# Extracellular vesicle proteins from JC polyomavirus-infected versus mock-infected human iPSC-derived astrocytes, day 21 (rows 1–206 of 826)

Human iPSC-derived astrocytes were infected with JC polyomavirus Mad-1 or mock-infected, and small extracellular vesicles were isolated from the medium three weeks later. The vesicle proteomes were compared by label-free mass spectrometry. Polyomavirus T antigens deregulate the host cell cycle and activate DNA damage signalling.

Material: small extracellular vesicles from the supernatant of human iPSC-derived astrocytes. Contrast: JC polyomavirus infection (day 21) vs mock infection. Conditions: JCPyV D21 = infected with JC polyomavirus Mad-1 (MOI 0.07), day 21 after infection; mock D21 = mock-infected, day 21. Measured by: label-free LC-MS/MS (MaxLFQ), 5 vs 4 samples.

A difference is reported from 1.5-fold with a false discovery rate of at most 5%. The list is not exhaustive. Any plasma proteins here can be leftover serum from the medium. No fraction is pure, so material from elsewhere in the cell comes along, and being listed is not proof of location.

Of 3601 proteins tested, 528 were higher and 298 lower in “JCPyV D21” than in “mock D21”.

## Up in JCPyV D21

| gene | fold | consistent replicates | q |
| --- | --- | --- | --- |
| KIF11 | 240× | 5/5 | 0.0005 |
| SMC4 | 100× | 5/5 | 0.0002 |
| SMC2 | 46× | 5/5 | 0.0002 |
| NASP | 41× | 5/5 | 0.0005 |
| FEN1 | 36× | 5/5 | 0.005 |
| RRM1 | 31× | 5/5 | 0.003 |
| CCAR2 | 29× | 5/5 | 0.004 |
| PRKDC | 27× | 5/5 | 0.006 |
| SMC1A | 27× | 5/5 | 0.005 |
| CHD4 | 23× | 5/5 | 0.03 |
| SRSF9 | 22× | 5/5 | 0.0004 |
| SRRT | 18× | 5/5 | 0.006 |
| RPA1 | 16× | 5/5 | 0.005 |
| ILKAP | 15× | 4/4 | 0.02 |
| NCAPH | 14× | 5/5 | 0.005 |
| RANBP2 | 14× | 5/5 | 0.01 |
| CBX5 | 14× | 5/5 | 0.007 |
| ILF3 | 13× | 5/5 | 0.001 |
| CIT | 13× | 5/5 | 0.009 |
| RALY | 13× | 5/5 | 0.007 |
| KHDRBS1 | 12× | 5/5 | 0.005 |
| DHFR | 12× | 5/5 | 0.01 |
| HNRNPU | 11× | 5/5 | 0.005 |
| PRP4K | 11× | 4/4 | 0.003 |
| SMC3 | 10× | 5/5 | 0.003 |
| U2AF1 | 10× | 5/5 | 0.005 |
| SNRPD2 | 10× | 5/5 | 0.007 |
| SNRNP200 | 10× | 5/5 | 0.02 |
| UBTF | 9.9× | 5/5 | 0.03 |
| SNRNP70 | 9.8× | 5/5 | 0.005 |
| PPM1G | 9.6× | 5/5 | 0.005 |
| SRSF10 | 9.5× | 5/5 | 0.005 |
| LUC7L2 | 9.2× | 5/5 | 0.005 |
| PRPF6 | 9× | 5/5 | 0.03 |
| THYN1 | 8.9× | 5/5 | 0.02 |
| SF3B3 | 8.5× | 5/5 | 0.005 |
| SYNE2 | 8.4× | 5/5 | 0.03 |
| HNRNPL | 8.3× | 5/5 | 0.005 |
| DICER1 | 7.9× | 5/5 | 0.02 |
| DDX5 | 7.8× | 5/5 | 0.004 |
| PARP1 | 7.6× | 5/5 | 0.006 |
| GMPS | 7.4× | 5/5 | 0.005 |
| TGOLN2 | 7.2× | 5/5 | 0.02 |
| TRIM28 | 7× | 5/5 | 0.01 |
| SRSF2 | 6.9× | 5/5 | 0.005 |
| SRRM1 | 6.8× | 5/5 | 0.01 |
| SNRPD1 | 6.6× | 5/5 | 0.004 |
| U2AF2 | 6.5× | 5/5 | 0.008 |
| PCNA | 6.5× | 5/5 | 0.003 |
| SF3B2 | 6.4× | 5/5 | 0.01 |
| HNRNPUL1 | 6.4× | 5/5 | 0.01 |
| RBM25 | 6.4× | 5/5 | 0.009 |
| HNRNPUL2 | 6.4× | 5/5 | 0.02 |
| RBM39 | 6.2× | 5/5 | 0.005 |
| CEP55 | 6.2× | 5/5 | 0.009 |
| KPNA2 | 6.1× | 5/5 | 0.005 |
| FBL | 5.7× | 5/5 | 0.01 |
| LUC7L | 5.7× | 4/4 | 0.03 |
| MATR3 | 5.6× | 5/5 | 0.008 |
| HNRNPA0 | 5.6× | 5/5 | 0.02 |
| SF3B1 | 5.6× | 5/5 | 0.01 |
| SRSF3 | 5.6× | 5/5 | 0.005 |
| SNRPE | 5.6× | 5/5 | 0.003 |
| SON | 5.6× | 4/4 | 0.03 |
| M6PR | 5.5× | 5/5 | 0.007 |
| PRPF19 | 5.5× | 5/5 | 0.006 |
| NSUN2 | 5.5× | 5/5 | 0.02 |
| HNRNPC | 5.5× | 5/5 | 0.006 |
| NONO | 5.2× | 5/5 | 0.01 |

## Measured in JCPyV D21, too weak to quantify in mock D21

| gene name | matched species | replicates detected |
| --- | --- | --- |
| P03095 | JC polyomavirus | 5/5 |
| P03072 | JC polyomavirus | 5/5 |
| P03083 | JC polyomavirus | 5/5 |
| MCM3 | Homo sapiens | 5/5 |
| MCM5 | Homo sapiens | 5/5 |
| MCM7 | Homo sapiens | 5/5 |
| MCM4 | Homo sapiens | 5/5 |
| RCC1 | Homo sapiens | 5/5 |
| PBK | Homo sapiens | 5/5 |
| PPP6R3 | Homo sapiens | 5/5 |
| NCAPD2 | Homo sapiens | 5/5 |
| KIF2C | Homo sapiens | 5/5 |
| NDC80 | Homo sapiens | 5/5 |
| MCM6 | Homo sapiens | 5/5 |
| DEK | Homo sapiens | 5/5 |
| MSH2 | Homo sapiens | 5/5 |
| CCNB1 | Homo sapiens | 5/5 |
| MCM2 | Homo sapiens | 5/5 |
| SUPT5H | Homo sapiens | 5/5 |
| HDAC2 | Homo sapiens | 5/5 |
| CENPF | Homo sapiens | 4/5 |
| XRN2 | Homo sapiens | 5/5 |
| SRSF5 | Homo sapiens | 5/5 |
| B3GAT3 | Homo sapiens | 5/5 |
| PSIP1 | Homo sapiens | 5/5 |
| DDX21 | Homo sapiens | 4/5 |
| MKI67 | Homo sapiens | 5/5 |
| POLR2A | Homo sapiens | 5/5 |
| LIG1 | Homo sapiens | 4/5 |
| HMGA1 | Homo sapiens | 4/5 |
| CPSF6 | Homo sapiens | 4/5 |
| TBC1D4 | Homo sapiens | 4/5 |
| HAT1 | Homo sapiens | 5/5 |
| TYMS | Homo sapiens | 5/5 |
| KIF4A | Homo sapiens | 5/5 |
| SPC24 | Homo sapiens | 5/5 |
| CHEK1 | Homo sapiens | 4/5 |
| SPC25 | Homo sapiens | 5/5 |
| SMCHD1 | Homo sapiens | 5/5 |
| PHF5A | Homo sapiens | 5/5 |
| HMMR | Homo sapiens | 4/5 |
| DHX15 | Homo sapiens | 5/5 |
| TACC3 | Homo sapiens | 5/5 |
| RBM14 | Homo sapiens | 5/5 |
| DIS3 | Homo sapiens | 4/5 |
| CLUH | Homo sapiens | 5/5 |
| CIP2A | Homo sapiens | 5/5 |
| NCAPG | Homo sapiens | 4/5 |
| PAF1 | Homo sapiens | 5/5 |
| TRIP13 | Homo sapiens | 5/5 |
| LARP7 | Homo sapiens | 5/5 |
| CHERP | Homo sapiens | 5/5 |
| STT3A | Homo sapiens | 4/5 |
| KIFC1 | Homo sapiens | 5/5 |
| CKS1B | Homo sapiens | 5/5 |
| TSR1 | Homo sapiens | 5/5 |
| BCAS2 | Homo sapiens | 5/5 |
| CKAP2 | Homo sapiens | 5/5 |
| PRPF4 | Homo sapiens | 5/5 |
| POLD1 | Homo sapiens | 5/5 |
| CDK2 | Homo sapiens | 4/5 |
| SAP18 | Homo sapiens | 4/5 |
| ZNF326 | Homo sapiens | 5/5 |
| VRK1 | Homo sapiens | 5/5 |
| WDHD1 | Homo sapiens | 4/5 |
| TMPO | Homo sapiens | 4/5 |
| OAS3 | Homo sapiens | 4/5 |
| YTHDC2 | Homo sapiens | 4/5 |
| RRM2 | Homo sapiens | 4/5 |

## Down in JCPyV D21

| gene | fold | consistent replicates | q |
| --- | --- | --- | --- |
| SMOC1 | 7.7× | 3/3 | 0.03 |
| EVA1C | 5.1× | 2/2 | 0.02 |
| COL26A1 | 3.8× | 5/5 | 0.03 |
| CSPG5 | 3.6× | 5/5 | 0.02 |
| TNFRSF12A | 3.4× | 3/3 | 0.05 |
| LHFPL6 | 3.3× | 5/5 | 0.004 |
| H3C15 | 3.3× | 4/4 | 0.04 |
| RFTN1 | 3.2× | 5/5 | 0.004 |
| EHD3 | 3.1× | 5/5 | 0.03 |
| EPHA4 | 3.1× | 5/5 | 0.01 |
| MFGE8 | 2.9× | 5/5 | 0.007 |
| PLXNB3 | 2.9× | 5/5 | 0.02 |
| GATM | 2.9× | 5/5 | 0.04 |
| PELI1 | 2.7× | 5/5 | 0.02 |
| TTYH1 | 2.7× | 5/5 | 0.005 |
| FRS2 | 2.7× | 5/5 | 0.01 |
| RSPRY1 | 2.7× | 3/3 | 0.005 |
| SRGAP2B | 2.6× | 3/3 | 0.03 |
| TAOK3 | 2.6× | 5/5 | 0.03 |
| SRGAP1 | 2.6× | 5/5 | 0.01 |
| GPM6B | 2.6× | 5/5 | 0.003 |
| GIPC1 | 2.6× | 5/5 | 0.04 |
| FARP1 | 2.5× | 5/5 | 0.007 |
| PLCD3 | 2.5× | 5/5 | 0.02 |
| CCM2 | 2.5× | 5/5 | 0.03 |
| PHLDA3 | 2.5× | 5/5 | 0.006 |
| CBARP | 2.5× | 5/5 | 0.006 |
| PLCD1 | 2.5× | 5/5 | 0.006 |
| NRG1 | 2.4× | 5/5 | 0.02 |
| STX1B | 2.4× | 5/5 | 0.05 |
| PTK7 | 2.4× | 5/5 | 0.04 |
| JAG1 | 2.4× | 5/5 | 0.04 |
| EPB41L3 | 2.4× | 5/5 | 0.03 |
| PHLDB1 | 2.3× | 5/5 | 0.008 |
| RAPH1 | 2.3× | 5/5 | 0.03 |
| FMNL2 | 2.3× | 5/5 | 0.005 |
| VPS37C | 2.3× | 5/5 | 0.02 |
| DISP2 | 2.3× | 3/3 | 0.03 |
| DIP2B | 2.3× | 5/5 | 0.02 |
| CAPS | 2.3× | 5/5 | 0.03 |
| EPB41L1 | 2.3× | 5/5 | 0.01 |
| MGRN1 | 2.2× | 5/5 | 0.04 |
| FOLR1 | 2.2× | 4/4 | 0.04 |
| SRC | 2.2× | 5/5 | 0.006 |
| FGFRL1 | 2.2× | 5/5 | 0.02 |
| DMWD | 2.2× | 2/2 | 0.02 |
| PARVA | 2.2× | 5/5 | 0.01 |
| FAM171B | 2.2× | 5/5 | 0.03 |
| TOM1 | 2.2× | 5/5 | 0.005 |
| NRP2 | 2.2× | 5/5 | 0.05 |
| LIX1L | 2.2× | 5/5 | 0.03 |
| FRMD8 | 2.2× | 5/5 | 0.009 |
| UBXN6 | 2.2× | 5/5 | 0.005 |
| FGF1 | 2.1× | 5/5 | 0.02 |
| FERMT2 | 2.1× | 5/5 | 0.04 |
| CRADD | 2.1× | 3/3 | 0.02 |
| WASF1 | 2.1× | 4/4 | 0.02 |
| STAMBP | 2.1× | 5/5 | 0.005 |
| PALM | 2.1× | 5/5 | 0.02 |
| RIT1 | 2.1× | 5/5 | 0.01 |
| ABHD14B | 2.1× | 3/3 | 0.04 |
| EVA1B | 2.1× | 4/4 | 0.006 |
| PDCD10 | 2.1× | 5/5 | 0.02 |
| PRNP | 2.1× | 4/4 | 0.04 |
| TAX1BP3 | 2.1× | 5/5 | 0.01 |
| CASK | 2.1× | 5/5 | 0.03 |
| RGS12 | 2.1× | 5/5 | 0.01 |
| CTNNB1 | 2.1× | 5/5 | 0.01 |

The increases centre on the mitotic kinesin KIF11, condensin and cohesin subunits, MCM helicase subunits, kinetochore proteins (NDC80, KIF2C) and DNA repair enzymes such as FEN1, PRKDC and RPA1. Together these point to cell-cycle and DNA replication machinery, alongside many spliceosome components. Secreted and membrane proteins such as SMOC1, CSPG5, EPHA4 and lactadherin decrease. The replicates are repeated cultures of astrocytes derived from only two donors, so they are not independent individuals.